Title: Trmt5 (tRNA (guanine(37)-N(1))-methyltransferase) in Mus musculus [Q9D0C4]

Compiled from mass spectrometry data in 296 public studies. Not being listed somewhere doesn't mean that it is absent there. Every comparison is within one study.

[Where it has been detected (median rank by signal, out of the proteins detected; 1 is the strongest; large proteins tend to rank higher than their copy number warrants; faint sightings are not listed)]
- LLC cells	no. 790 of 5500 (1 study)
- B16-F10 cells	no. 1000 of 7400 (1 study)
- lymph node T cells	no. 1100 of 7000 (1 study)
- BV-2 cells	no. 1300 of 6200 (3 studies, 980 to 2900)
- MH22a cells	no. 1400 of 6300 (1 study)
- pluripotent stem cells	no. 1400 of 7000 (1 study)
- B16 cells	no. 1300 of 5600 (1 study)
- primary myoblasts	no. 1400 of 6000 (1 study)
- spermatogonia	no. 1500 of 5900 (2 studies, 1300 to 1700)
- E0771 cells	no. 1600 of 6000 (1 study)
- IMG microglial cells	no. 1900 of 7700 (2 studies, 1600 to 2200)
- Th2 cells	no. 1900 of 7200 (2 studies, 1800 to 2000)
- neuroblastoma tumor	no. 2000 of 8200 (2 studies, 1300 to 2700)
- hepatoma cells	no. 2100 of 8600 (1 study)
- NSC-34 cells	no. 1800 of 6300 (1 study)
- tenocytes	no. 1900 of 6200 (1 study)
- spermatocytes	no. 2100 of 7000 (1 study)
- muscle stem cells	no. 2000 of 5900 (2 studies, 1600 to 2400)
- activated splenocytes	no. 1900 of 5000 (1 study)
- fetal liver HSPCs	no. 1600 of 3800 (1 study)
- CD8+ T cells	no. 2200 of 6800 (9 studies, middle half 2000 to 2300)
- preMegE bone marrow progenitors	no. 1700 of 4200 (1 study)
- neural retina	no. 2100 of 6200 (2 studies, 2100 to 2200)
- paw skin	no. 2300 of 6900 (2 studies, 2000 to 2600)
- B cells	no. 2300 of 6800 (2 studies, 1900 to 2600)
- N9 microglia	no. 2200 of 6300 (1 study)
- retinal progenitor cells	no. 1900 of 4700 (1 study)
- preCFU-E bone marrow progenitors	no. 1900 of 4400 (1 study)
- embryo head	no. 2500 of 7400 (1 study)
- marginal zone B cells	no. 2000 of 4900 (1 study)
- neural stem cells	no. 2300 of 6200 (2 studies, 1400 to 3200)
- splenic marginal zone B cells	no. 2000 of 4900 (1 study)
- activated B cells	no. 2600 of 7800 (2 studies, 2500 to 2700)
- T cells	no. 2300 of 6100 (3 studies, 2000 to 2600)
- midbrain	no. 2200 of 5100 (1 study)
- right atrium	no. 2300 of 5500 (2 studies)
- ML-1 cells	no. 2600 of 7000 (1 study)
- CD4+ T cells	no. 2600 of 7100 (7 studies, 1900 to 3200)
- Th17 cells	no. 2400 of 6000 (1 study)
- left atrium	no. 2300 of 5300 (2 studies, 2200 to 2400)
- MutuDC cells	no. 2600 of 6400 (1 study)
- small cell lung cancer cells	no. 2400 of 5700 (1 study)
- activated CD4+ T cells	no. 2200 of 4600 (2 studies, 2100 to 2300)
- anterior presomitic mesoderm	no. 2800 of 7500 (1 study)
- Hepa 1-6 cells	no. 2500 of 6100 (2 studies, 2200 to 2900)
- blastocyst	no. 2100 of 4400 (3 studies, 920 to 3000)
- Hoxb8 progenitor cells	no. 2200 of 4800 (1 study)
- leukemia stem cells	no. 2500 of 6100 (2 studies, 2500 to 2600)
- pancreatic islets	no. 3000 of 8400 (3 studies, 2400 to 3500)
- AML12 cells	no. 2500 of 5800 (2 studies, 2300 to 2600)
- LM3 cells	no. 2500 of 5800 (1 study)
- striatum	no. 2700 of 6500 (3 studies, 2200 to 4800)
- C2C12 cells	no. 2600 of 6100 (2 studies, 2200 to 2900)
- somites	no. 2900 of 7500 (1 study)
- oocytes	no. 2300 of 4700 (2 studies, 2100 to 2500)
- BMA3.1A7 cells	no. 2500 of 5500 (1 study)
- embryonic stem cells	no. 2400 of 5200 (21 studies, middle half 1800 to 2800)
- thymus	no. 3000 of 7800 (3 studies, 1900 to 3500)
- pancreatic cancer organoids	no. 2400 of 5100 (1 study)
- spleen B cells	no. 2600 of 5900 (2 studies, 2500 to 2700)
- blood progenitor cells	no. 3100 of 8300 (1 study)
- testis	no. 2900 of 7200 (5 studies, 2700 to 3200)
- naive CD8+ T cells	no. 2300 of 4700 (2 studies, 2000 to 2700)
- posterior presomitic mesoderm	no. 2900 of 7400 (1 study)
- lung adenocarcinoma cells	no. 2500 of 5500 (1 study)
- round spermatids	no. 2700 of 6100 (2 studies, 2200 to 3200)
- cortical astrocytes	no. 2800 of 6500 (1 study)
- left ventricle	no. 2400 of 4800 (2 studies, 2200 to 2700)
- cytotoxic T cells	no. 2800 of 6600 (5 studies, 2000 to 3000)
- retina	no. 2400 of 4600 (8 studies, middle half 2100 to 2700)
- MEF cells	no. 2500 of 5100 (1 study)
- embryonic fibroblasts	no. 2900 of 6800 (13 studies, middle half 2500 to 3600)
- NIH-3T3 cells	no. 2500 of 4900 (7 studies, 1700 to 3000)
- primary hepatocytes	no. 2500 of 4900 (2 studies, 1900 to 3100)
- intestine	no. 3100 of 7600 (3 studies, 2700 to 3500)
- Ba/F3 cells	no. 2600 of 5300 (2 studies, 2400 to 2900)
- Neuro-2a cells	no. 3000 of 6900 (3 studies, 2400 to 3500)
- Paneth cells (Mus musculus with Salmonella enterica)	no. 2500 of 4600 (1 study)
- right ventricle	no. 2600 of 4900 (2 studies, 2200 to 3000)
- immortalized bone marrow-derived macrophages	no. 2700 of 5100 (3 studies, 2100 to 2700)
- fibroblasts	no. 3300 of 7900 (1 study)
- natural killer cells	no. 2500 of 4600 (2 studies, 2400 to 2700)
- AML cells	no. 2800 of 5600 (1 study)
- gastruloids	no. 2700 of 5000 (1 study)
- Paneth cells	no. 2600 of 4600 (1 study)
- forebrain excitatory neurons	no. 2600 of 4700 (1 study)
- ovary	no. 3200 of 6900 (2 studies, 3100 to 3300)
- hematopoietic progenitor cells	no. 3200 of 6600 (1 study)
- embryonic cerebral cortex	no. 3100 of 6200 (2 studies, 3000 to 3200)
- kidney	no. 3200 of 6800 (7 studies, 2700 to 4300)
- pancreatic cancer cells	no. 3300 of 7100 (1 study)
- intestinal crypts	no. 2500 of 4100 (1 study)
- CGR8 cells	no. 3100 of 6000 (1 study)
- T-cell blasts	no. 2500 of 4100 (1 study)
- spinal cord stem cell cultures	no. 2800 of 4900 (1 study)
- spleen	no. 3400 of 7500 (9 studies, middle half 3000 to 3700)
- glomeruli	no. 3900 of 9700 (1 study)
- pancreatic epithelial cells	no. 3000 of 5400 (1 study)
- dorsal root ganglion	no. 3800 of 8800 (2 studies, 3600 to 4000)
- bEnd.3 cells	no. 3100 of 5600 (1 study)
- hepatocytes	no. 3500 of 7100 (2 studies, 2400 to 4500)
- γδT17 cells	no. 3200 of 6100 (1 study)
- embryo	no. 3100 of 5400 (2 studies, 2800 to 3300)
- podocytes	no. 3600 of 7400 (1 study)
- microglia	no. 3300 of 6300 (7 studies, 2200 to 4500)
- naive CD4+ T cells	no. 2700 of 4200 (2 studies, 2500 to 3000)
- macrophages	no. 3200 of 5500 (2 studies, 2700 to 3600)
- bone marrow inflammatory monocytes	no. 3500 of 6700 (1 study)
- liver	no. 3400 of 6500 (27 studies, middle half 2900 to 3700)
- mIMCD-3 cells	no. 3000 of 5100 (2 studies, 2700 to 3400)
- bone marrow	no. 3800 of 7600 (2 studies, 3000 to 4500)
- head	no. 3300 of 5800 (1 study)
- RAW264.7 cells	no. 3300 of 5700 (2 studies, 3100 to 3500)
- cortex	no. 3500 of 6700 (1 study)
- J774A.1 cells	no. 3400 of 5900 (1 study)
- bone marrow-derived macrophages	no. 3500 of 6500 (3 studies, 2800 to 4200)
- Pfa1 cells	no. 2800 of 4100 (1 study)
- cancer-associated fibroblasts	no. 3300 of 5500 (1 study)
- bone marrow pro/pre-B cells	no. 2900 of 4200 (1 study)
- lung fibroblasts	no. 3800 of 7100 (1 study)
- preosteoclasts	no. 3300 of 5600 (1 study)
- cortical neurons	no. 3700 of 6900 (3 studies, 2900 to 5600)
- heart	no. 3400 of 5900 (7 studies, 1100 to 4000)
- cerebral cortex	no. 3700 of 6800 (1 study)
- mast cells	no. 3700 of 6600 (1 study)
- colon epithelial cells	no. 3800 of 6800 (3 studies, 3200 to 4600)
- immortalized macrophages	no. 3300 of 4900 (1 study)
- cortical neurons (Mus musculus with West Nile virus)	no. 3200 of 4800 (1 study)
- hippocampus	no. 3800 of 6800 (3 studies, 2900 to 5100)
- pericytes	no. 3300 of 5000 (1 study)
- small intestine	no. 3600 of 6000 (2 studies, 3300 to 3900)
- lung tumor	no. 3500 of 5500 (1 study)
- neocortex	no. 3400 of 5100 (1 study)
- liver sinusoidal endothelial cells	no. 3800 of 6500 (1 study)
- forebrain	no. 4100 of 7600 (1 study)
- skeletal muscle	no. 4200 of 7500 (2 studies, 3500 to 4900)
- colon	no. 4500 of 8800 (3 studies, 3800 to 4700)
- gonadal adipose tissue	no. 3900 of 6400 (1 study)
- spinal cord macrophages	no. 4400 of 8400 (1 study)
- brown adipose tissue	no. 3700 of 6000 (5 studies, 2900 to 5100)
- subcutaneous white adipose tissue	no. 4100 of 7100 (2 studies, 4000 to 4200)
- primary neurons	no. 4700 of 9200 (1 study)
- femur	no. 3900 of 6200 (1 study)
- lung	no. 4100 of 7000 (9 studies, middle half 3400 to 4700)
- heart left ventricle	no. 3500 of 5000 (1 study)
- large intestine	no. 4200 of 7300 (1 study)
- skin fibroblasts	no. 3600 of 5400 (1 study)
- forearm bone	no. 4000 of 6400 (1 study)
- stomach	no. 4500 of 8000 (2 studies, 3800 to 5200)
- adipose tissue	no. 4100 of 6500 (1 study)
- cardiac outflow tract	no. 4100 of 6200 (1 study)
- pelvis	no. 4100 of 6100 (1 study)
- gonadal white adipocytes	no. 4700 of 7600 (1 study)
- intestinal epithelial cells	no. 4600 of 7300 (1 study)
- brain endothelial cells	no. 4600 of 7200 (1 study)
- peritoneal macrophages	no. 4500 of 6800 (1 study)
- cultured microglia	no. 4600 of 7000 (1 study)
- sciatic nerve	no. 4700 of 7200 (2 studies, 4600 to 4800)
- subcutaneous adipose tissue	no. 5300 of 8700 (1 study)
- MIN6 cells	no. 5200 of 8300 (1 study)
- kidney glomerulus	no. 5400 of 8800 (1 study)
- brain	no. 5400 of 8600 (4 studies, 3900 to 6200)
- thalamus	no. 5500 of 8800 (1 study)
- visceral adipose tissue	no. 5500 of 8700 (1 study)
- hippocampal neurons	no. 5600 of 8000 (1 study)

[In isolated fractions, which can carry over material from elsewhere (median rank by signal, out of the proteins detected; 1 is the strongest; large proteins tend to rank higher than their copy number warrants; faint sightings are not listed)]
- embryonic stem cells, nucleus	no. 1200 of 4200 (1 study)
- bone marrow, cytoplasm	no. 1600 of 7300 (1 study)
- C2C12 cells, cytoplasm	no. 1700 of 6900 (1 study)

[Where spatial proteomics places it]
- cytoplasm	liver

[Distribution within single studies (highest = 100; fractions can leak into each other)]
- blastocyst 100, morula 61, MII oocytes 43, late 2-cell embryo 43, down to late 1-cell embryo 39
- BV-2 cells 100, microglia 78, cultured microglia 26
- paw skin 100, dorsal root ganglion 39, dorsal spinal cord 26, sciatic nerve 21
- fractions of neural stem cells: cytosol 100, whole 54, nucleus 13

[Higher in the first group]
- blastocyst vs full-grown oocyte — blastocysts from C57BL/6J female x PWK/PhJ male mice, cultured in vitro from 8-cell embryos vs full-grown oocytes of C57BL/6J female mice — quantified only in Blastocyst (n=2)
- day 3 vs day 0 of reprogramming, wild-type — mouse embryonic fibroblasts and early iPSC colonies during reprogramming with Yamanaka factors — 2.2-fold (n=3)
- 48 h of epiblast-like cell induction vs untreated — mouse embryonic stem cells (E14TG2a) differentiated towards epiblast-like cells — 1.5-fold (n=4)
- 72 h of epiblast-like cell induction vs untreated — mouse embryonic stem cells (E14TG2a) differentiated towards epiblast-like cells — 1.7-fold (n=4)
- epiblast-like stem cells (72 h) vs 2iL ground state — mouse E14Tg2a embryonic stem cells — 1.5-fold (n=3)
- 2iL to serum/LIF for 7 days vs 2iL — mouse E14Tg2a embryonic stem cells — 1.5-fold (n=3)
- liver-specific Lonp1 knockout vs wild type — liver of mice — 2.1-fold (n=3)
- HCC recurrence vs no recurrence — distant normal liver tissue of mice with hepatocellular carcinoma — 2.2-fold (n=7)
- lean-mouse adipocyte EVs (ultracentrifugation) vs vehicle — SILAC heavy-labelled mouse MIN6 insulinoma cells — 1.6-fold (n=4)
- valinomycin with oleic acid vs valinomycin alone — mouse NIH-3T3 fibroblasts — quantified only in Valinomycin + oleic acid (n=3)
- 24 h 2D culture of primary hepatocytes vs whole liver — primary hepatocytes isolated from liver of adult male C57BL/6NTac mice and 2D-cultured vs liver of adult male C57BL/6NTac mice — 1.7-fold (n=8)

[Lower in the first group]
- mTOR inhibitor (2 days) vs normal E4.5 — single pre-implantation mouse embryos — 1.7-fold (n=5)
- mTOR inhibitor (5 days) vs normal E4.5 — single pre-implantation mouse embryos — 2-fold (n=4)
- 4 weeks vs 1 week of age — brain of C57BL/6J mice — 1.8-fold (n=9)
- CYLD-deficient vs wild-type, day 3 of reprogramming — mouse embryonic fibroblasts and early iPSC colonies during reprogramming with Yamanaka factors — 3-fold (n=3)
- CYLD-deficient vs wild-type, day 4 of reprogramming — mouse embryonic fibroblasts and early iPSC colonies during reprogramming with Yamanaka factors — 2.1-fold (n=3)
- 2i + LIF medium vs serum + LIF medium — 46C mouse embryonic stem cells — 1.6-fold (n=2)
- day 4 neutrophils vs day 0 progenitors, control cells — neutrophils differentiated from mouse Hoxb8 cells for 4 days vs mouse Hoxb8 cell-derived progenitors, before differentiation — 3.1-fold (n=3)
- 4 weeks vs 1 week of age — kidney of C57BL/6J mice — 1.7-fold (n=10)
- postnatal day 1 vs embryonic day 15.5, wild type — whole lenses of postnatal day 1 C57BL/6J mice vs whole lenses of embryonic day 15.5 C57BL/6J mice — 1.6-fold (n=3)
- osmotic stress (sucrose 450 mosm/L, 24 h) vs control medium, both mock transfected — mouse embryonic fibroblast (MEF) cells — 1.9-fold (n=5)
- osmotic stress (sucrose 450 mosm/L, 24 h) vs control medium, both Bpgm knockdown — mouse embryonic fibroblast (MEF) cells — 1.7-fold (n=5)
- valinomycin vs vehicle — mouse NIH-3T3 fibroblasts — quantified only in DMSO control (n=3)
- postnatal day 5 vs day 2 — oocytes isolated from mouse ovaries — 4-fold (n=6)
- beta-cell Vps41 knockout vs floxed control — pancreatic islets of female mice — 1.6-fold (n=3)

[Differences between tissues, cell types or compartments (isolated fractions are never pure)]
- MoVes vs large EVs — extracellular vesicles from mouse 4T1 breast cancer cells — 1.9-fold lower (n=3)
- kidney vs liver, ZT4 — Mus musculus nuclear extract — 1.6-fold higher (n=3)
- liver vs brain — Mus musculus — 1.5-fold higher (n=2)
- nucleus vs whole cell input — mouse neural stem cells — 4-fold lower (n=4)
- nucleus vs cytosol — mouse neural stem cells — 7.7-fold lower (n=4)

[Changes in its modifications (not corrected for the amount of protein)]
- T487 phosphorylation (Q9D0C4): etoposide (0.5 µM, 4 h) vs untreated — mouse embryonic stem cells grown in SILAC medium — 16-fold higher (n=2)
- T487 phosphorylation (UID69301): 0.1 Gy X-rays vs unirradiated, 0.5 h after irradiation — mouse IB10 embryonic stem cells — 2-fold higher (n=6)
- T487 phosphorylation (UID69301): 1 Gy X-rays vs unirradiated, 0.5 h after irradiation — mouse IB10 embryonic stem cells — 12-fold higher (n=6)
- T487 phosphorylation (UID69301): 1 Gy X-rays vs unirradiated, 4 h after irradiation — mouse IB10 embryonic stem cells — 6.6-fold higher (n=6)